**Human plasma lipids 4 hours after a borage-oil meal versus a control-fat meal**

Healthy adults took part, on separate days, in test meals containing either borage oil, a rich source of gamma-linolenic acid (GLA, 18:3n6), or a control oil blend, in a blinded crossover design. Plasma sampled 4 hours after each meal was profiled by reversed-phase LC-MS in positive ionization mode and the two meals were compared.

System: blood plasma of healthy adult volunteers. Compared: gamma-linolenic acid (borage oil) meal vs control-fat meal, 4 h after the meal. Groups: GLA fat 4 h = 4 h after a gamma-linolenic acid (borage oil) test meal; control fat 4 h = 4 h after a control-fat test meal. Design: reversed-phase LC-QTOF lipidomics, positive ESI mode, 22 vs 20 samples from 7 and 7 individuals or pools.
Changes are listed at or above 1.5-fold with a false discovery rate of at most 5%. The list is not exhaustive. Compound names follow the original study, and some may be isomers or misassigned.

Of 251 compounds compared, 19 were higher and none lower in “GLA fat 4 h” than in “control fat 4 h”.

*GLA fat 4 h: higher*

| molecule | factor | consistent replicates |
| --- | --- | --- |
| TG 54:9 | 70-fold | 22/22 |
| TG 54:8 | 19-fold | 22/22 |
| TG 48:6 | 16-fold | 22/22 |
| TG 60:6 | 11-fold | 22/22 |
| TG 58:4 | 10-fold | 22/22 |
| TG 60:4 | 9.4-fold | 22/22 |
| TG 60:5 | 6.8-fold | 22/22 |
| TG 58:5 | 6.4-fold | 22/22 |
| TG 54:7 | 5.6-fold | 22/22 |
| TG 62:4 | 5.4-fold | 22/22 |
| TG 52:6 | 5.4-fold | 22/22 |
| TG 48:5 | 5.1-fold | 22/22 |
| TG 56:10 | 4.6-fold | 22/22 |
| TG 64:3 | 3.7-fold | 19/22 |
| TG 56:9 | 3.5-fold | 22/22 |
| LPC 18:3 | 3.5-fold | 22/22 |
| TG 46:5 | 3.2-fold | 22/22 |
| DG 36:5 | 2.6-fold | 21/22 |
| PC 34:3 | 1.9-fold | 22/22 |

TG 54:9 shows the largest difference, and most other higher species are polyunsaturated triacylglycerols with 18:3-compatible compositions. LPC 18:3, DG 36:5 and PC 34:3 are also higher, suggesting the 18:3 fatty acid is starting to appear in lysophospholipids, phospholipids and diacylglycerols as well as in plasma triacylglycerols. The 20–22 samples per group are repeated test days from only 7 individuals.